Mus musculus Wdr45 (WD repeat domain phosphoinositide-interacting protein 4)

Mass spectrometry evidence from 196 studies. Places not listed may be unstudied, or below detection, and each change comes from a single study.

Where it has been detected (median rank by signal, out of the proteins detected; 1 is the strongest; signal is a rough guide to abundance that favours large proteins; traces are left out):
reticulocytes — no. 1100 of 1900 (1 study)
hepatocytes — no. 2500 of 7700 (2 studies, 590 to 4400)
quadriceps muscle — no. 1900 of 4000 (1 study)
lung adenocarcinoma cells — no. 2300 of 5500 (1 study)
morula — no. 2000 of 4300 (2 studies, 980 to 3100)
mammary xenograft tumor (Homo sapiens with Mus musculus) — no. 2900 of 8100 (1 study)
midbrain — no. 2400 of 5100 (1 study)
N9 microglia — no. 2700 of 6300 (1 study)
B cells — no. 3000 of 6800 (2 studies, 1900 to 4200)
forebrain excitatory neurons — no. 2600 of 4700 (1 study)
skin fibroblasts — no. 2800 of 5400 (1 study)
cerebral cortex — no. 3200 of 6900 (6 studies, 1000 to 5700)
thalamus — no. 3600 of 8800 (1 study)
hippocampus — no. 2900 of 5400 (20 studies, middle half 2400 to 3600)
cortical astrocytes — no. 3200 of 6500 (1 study)
hypothalamus — no. 3300 of 6700 (4 studies, 2900 to 3700)
bone marrow inflammatory monocytes — no. 3300 of 6700 (1 study)
pancreatic islets — no. 3700 of 8500 (2 studies, 3200 to 4200)
B16 cells — no. 3000 of 5600 (1 study)
dorsal root ganglion — no. 3600 of 7900 (3 studies, 2200 to 5300)
nucleus pulposus — no. 2700 of 4300 (1 study)
activated CD4+ T cells — no. 2900 of 4800 (1 study)
nucleus accumbens — no. 3100 of 5400 (1 study)
BV-2 cells — no. 3800 of 8100 (1 study)
spinal cord stem cell cultures — no. 3000 of 4900 (1 study)
striatum — no. 3300 of 6100 (4 studies, 2300 to 3600)
brain — no. 3400 of 6300 (22 studies, middle half 2700 to 3700)
epididymal white adipose tissue — no. 3500 of 6700 (2 studies, 3300 to 3700)
cultured hippocampal neurons — no. 2900 of 4400 (1 study)
T cells — no. 3600 of 6800 (2 studies, 2400 to 4700)
cerebellum — no. 3600 of 6700 (4 studies, 1300 to 4200)
liver — no. 3500 of 6300 (22 studies, middle half 3000 to 3900)
Th17 cells — no. 3500 of 6000 (1 study)
NSC-34 cells — no. 3600 of 6300 (1 study)
intestine — no. 3300 of 5300 (2 studies, 1300 to 5300)
lung fibroblasts — no. 3800 of 7100 (1 study)
pancreatic cancer organoids — no. 3200 of 5100 (1 study)
late 2-cell embryo — no. 3300 of 5200 (2 studies, 2900 to 3600)
IMG microglial cells — no. 4000 of 7700 (2 studies, 3500 to 4600)
Ba/F3 cells — no. 3500 of 5700 (1 study)
Th2 cells — no. 3900 of 7100 (1 study)
subcutaneous white adipose tissue — no. 3900 of 7100 (2 studies, 3800 to 4100)
γδT17 cells — no. 3600 of 6100 (1 study)
immortalized bone marrow-derived macrophages — no. 3300 of 5100 (1 study)
embryonic stem cells — no. 3500 of 5500 (6 studies, 2200 to 4500)
prefrontal cortex — no. 3800 of 6300 (2 studies, 3400 to 4200)
sciatic nerve — no. 3900 of 6800 (2 studies, 2900 to 5000)
lymph node T cells — no. 4000 of 7000 (1 study)
mini-oocytes — no. 3700 of 6000 (1 study)
aorta — no. 3300 of 4800 (1 study)
MIN6 cells — no. 3600 of 5600 (2 studies, 2000 to 5100)
small intestine — no. 4000 of 6900 (1 study)
podocytes — no. 4100 of 7400 (1 study)
MEF cells — no. 3500 of 5100 (1 study)
glomeruli — no. 4800 of 9700 (1 study)
small cell lung cancer cells — no. 3700 of 5700 (1 study)
gonadal adipose tissue — no. 3900 of 6400 (1 study)
peritoneal macrophages — no. 4100 of 6800 (1 study)
blood progenitor cells — no. 4500 of 8300 (1 study)
paw skin — no. 4200 of 6900 (2 studies, 3400 to 4900)
cancer-associated fibroblasts — no. 3700 of 5500 (1 study)
forebrain — no. 4400 of 7600 (1 study)
bone marrow — no. 4400 of 7600 (2 studies, 4000 to 4800)
subcutaneous adipose tissue — no. 4700 of 8700 (1 study)
visceral adipose tissue — no. 4700 of 8700 (1 study)
jejunum — no. 4400 of 7600 (2 studies, 2500 to 6400)
embryonic fibroblasts — no. 4400 of 7300 (8 studies, middle half 3700 to 5000)
B16-F10 cells — no. 4400 of 7400 (1 study)
bone marrow-derived macrophages — no. 4100 of 6400 (4 studies, 3900 to 4200)
adipose tissue — no. 4200 of 6500 (1 study)
hematopoietic progenitor cells — no. 4200 of 6600 (1 study)
kidney tubules — no. 4200 of 6600 (1 study)
spleen — no. 4700 of 8200 (6 studies, 4300 to 5900)
astrocytes — no. 4100 of 6100 (1 study)
hippocampal neurons — no. 4500 of 7300 (2 studies, 3700 to 5300)
forearm bone — no. 4200 of 6400 (1 study)
tenocytes — no. 4200 of 6200 (1 study)
pelvis — no. 4200 of 6100 (1 study)
femur — no. 4200 of 6200 (1 study)
embryo head — no. 4600 of 7400 (1 study)
brown adipose tissue — no. 4100 of 6000 (3 studies, 1700 to 4200)
pancreas — no. 4700 of 7400 (2 studies, 4000 to 5300)
lung — no. 4900 of 8200 (6 studies, 3900 to 5800)
ML-1 cells — no. 4500 of 7000 (1 study)
CD4+ T cells — no. 4600 of 7100 (5 studies, 3600 to 4900)
kidney — no. 4700 of 7400 (5 studies, 4100 to 6100)
large intestine — no. 4700 of 7300 (1 study)
CD8+ T cells — no. 4600 of 7100 (5 studies, 4200 to 5500)
C2C12 cells — no. 4700 of 7200 (1 study)
stomach — no. 4900 of 7400 (2 studies, 4600 to 5200)
primary neurons — no. 5500 of 9200 (1 study)
thoracic aorta — no. 5100 of 7900 (1 study)
spinal cord macrophages — no. 5300 of 8400 (1 study)
retina — no. 5000 of 7300 (1 study)
posterior presomitic mesoderm — no. 5200 of 7800 (1 study)
fibroblasts — no. 5400 of 7900 (1 study)
hepatoma cells — no. 5800 of 8600 (1 study)

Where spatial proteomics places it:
cytoplasm — liver

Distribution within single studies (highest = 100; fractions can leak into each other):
BV-2 cells 100, cultured microglia 19, microglia 13
brain 100, liver 57, bone marrow 54, gonadal adipose tissue 53, down to heart 40

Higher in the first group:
primary B cells from mouse lymph nodes, activated in culture; rapamycin vs no rapamycin, both with anti-IgM + anti-CD40 + IL-4: 3.9-fold (n=3)
brain of C57BL/6J mice; 4 weeks vs 1 week of age: 1.6-fold (n=9)
cultured Kras-driven mouse cancer cells (PMXS vector control line); 24 h starvation vs untreated: 1.4-fold (n=3)
CD8 T cells sorted from lymph nodes of P14 TCR-transgenic mice after in vitro peptide stimulation; PD184352 (2 uM) vs no inhibitor, both GP33-stimulated for 24 h: 1.7-fold (n=3)
CD8+ T cells from wild-type mice; Foxk1 knockout vs wild type, CD3/CD28 stimulation for 24 h: 1.9-fold (n=4)
decellularized extracellular matrix of colon from mice; DSS colitis day 10 vs healthy: 2-fold (n=5)
mouse embryonic fibroblasts and early iPSC colonies during reprogramming with Yamanaka factors; day 3 vs day 0 of reprogramming, CYLD-deficient: 2.2-fold (n=3)
mouse EPP2 pancreatic cancer cells with doxycycline-induced Cas9; 50 nM rapamycin (40 h) vs DMSO in Ctu1 knockout cells: 1.6-fold (n=5)
mini-gut organoids grown from mouse Lgr5+ intestinal stem cells in Matrigel; differentiated enterocyte-like state (Wnt inhibition with IWP-2) vs crypt-like state (Wnt stimulation with CHIR99021): 1.6-fold (n=3)
mini-gut organoids grown in Matrigel from mouse Lgr5+ intestinal stem cells; differentiated (Wnt inhibition, IWP-2) vs crypt-like (Wnt stimulation, CHIR99021): 1.6-fold (n=3)
cultured mouse keratinocytes co-cultured with dermal fibroblasts; Foxn1 overexpression vs GFP control, both in normoxia: 1.7-fold
cytoplasmic fraction of livers from 3-month-old C57BL/6 mice; hepatocyte-specific Atg7 knockout vs control: 1.7-fold
pancreatic islets of female mice; beta-cell Vps41 knockout vs floxed control: 2.6-fold (n=3)

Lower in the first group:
splenic follicular B cells from mice, sorted and activated in culture with anti-IgM and IL-4 for 24 h; Myc knockout vs control: 1.6-fold (n=3)
primary B cells from mouse lymph nodes, activated in culture; LPS + IL-4 stimulation vs naive: 2-fold (n=3)
B cells purified from lymph nodes of adult C57BL/6 mice; anti-IgM + anti-CD40 + IL-4 (40 h) vs naive: 1.7-fold (n=3)
brown adipose tissue of adult male C57BL/6J mice; diet-induced obesity (high-fat diet) vs normal chow control: 1.8-fold (n=6)
primary CD4+ T cells from mice transduced with a Foxk1 vector vs primary CD4+ T cells from mice transduced with an empty vector; FOXK1 overexpression vs empty vector, both activated with CD3/CD28 for 24 h: 1.5-fold (n=4)
primary CD4+ T cells from mice transduced with an empty vector; CD3/CD28 activation for 48 h vs non-stimulated, empty vector: 1.9-fold (n=4)
mouse embryonic fibroblasts and early iPSC colonies during reprogramming with Yamanaka factors; CYLD-deficient vs wild-type, day 3 of reprogramming: 1.5-fold (n=3)
female 1.8 XX mouse embryonic stem cells; XO vs XX wild type: 3.1-fold (n=6)
female 1.8 XX mouse embryonic stem cells; Klhl13 and Dusp9 heterozygous deletion vs XX wild type: 1.5-fold (n=6)

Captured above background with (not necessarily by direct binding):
streptavidin pull-downs from L3-L5 dorsal root ganglia of adult mice fed biotin water; Advillin-Cre TurboID vs Cre-negative control, both given biotin water: 4.7-fold (n=8)

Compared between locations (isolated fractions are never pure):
extracellular vesicles from mouse 4T1 breast cancer cells; MoVes vs large EVs: 2.6-fold lower (n=3)
Mus musculus; dorsal spinal cord vs dorsal root ganglia: 1.7-fold higher (n=6)
Mus musculus; kidney vs brain: 1.5-fold lower (n=2)
Mus musculus nuclear extract; kidney vs liver, ZT7: 1.8-fold lower (n=3)